Phosphatidylethanolamine-binding protein 1 preproprotein (PEBP1), Callithrix jacchus

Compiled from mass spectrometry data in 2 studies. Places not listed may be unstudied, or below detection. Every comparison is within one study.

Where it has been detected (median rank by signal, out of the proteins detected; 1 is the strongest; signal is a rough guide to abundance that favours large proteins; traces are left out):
- testis	rank 48 of 2500 (1 study)
- testicular peritubular cells	rank 240 of 2200 (1 study)

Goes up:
- bleomycin (25 µg/ml, 24 h, analysed after 10 days) vs DMSO vehicle [immortalized marmoset testicular peritubular cells (iMKTPC) in culture]: 1.6-fold (n=4)